== Serine/glycine-free versus control low-fat diet: mouse liver sphingolipids ==

Male C57BL/6J mice were fed a low-fat diet either complete or lacking serine and glycine, both groups receiving vehicle injections. Liver sphingolipids were measured by targeted LC-MS/MS. Serine palmitoyltransferase normally joins serine to palmitoyl-CoA. With too little serine it uses alanine, yielding 1-deoxysphingolipids (written with a single ;O) that cannot be converted to complex sphingolipids or broken down by the usual route.

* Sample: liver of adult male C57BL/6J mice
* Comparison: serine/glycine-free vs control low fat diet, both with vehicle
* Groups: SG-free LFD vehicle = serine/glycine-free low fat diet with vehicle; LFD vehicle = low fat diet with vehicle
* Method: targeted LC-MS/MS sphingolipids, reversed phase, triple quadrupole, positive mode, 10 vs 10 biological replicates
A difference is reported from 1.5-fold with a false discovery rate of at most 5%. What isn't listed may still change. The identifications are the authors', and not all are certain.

Of 46 compounds tested, 9 were higher and 2 lower in “SG-free LFD vehicle” than in “LFD vehicle”.

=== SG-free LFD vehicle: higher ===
* Cer 18:0;O/24:0 — 4.6x, 10/10 agree, q=9e-09
* Cer 18:0;O/18:0 — 3.6x, 10/10 agree, q=2e-07
* Cer 18:0;O/23:0 — 3.2x, 10/10 agree, q=2e-07
* 1-Deoxysphinganine — 3.2x, 10/10 agree, q=8e-06
* Cer 18:1;O/24:0 — 3.2x, 10/10 agree, q=3e-07
* Cer 18:0;O/22:0 — 3.1x, 10/10 agree, q=9e-07
* Cer 18:0;O/20:0 — 3x, 10/10 agree, q=3e-07
* Cer 18:1;O/22:0 — 2.2x, 10/10 agree, q=0.0002
* Cer 18:1;O/24:1 — 1.9x, 10/10 agree, q=0.0007

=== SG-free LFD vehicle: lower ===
* HexCer 18:1;O2/20:0 — 1.8x, 10/10 agree, q=0.005
* Cer 18:0;O2/24:1 — 1.7x, 9/10 agree, q=0.02

Nearly every increase is a 1-deoxy species: 1-deoxysphinganine and its N-acylated 1-deoxy(dihydro)ceramides, across chain lengths from 18:0 to 24:0. This matches the enzyme switching to alanine when serine is restricted. Two canonical species, a hexosylceramide and a dihydroceramide, are lower.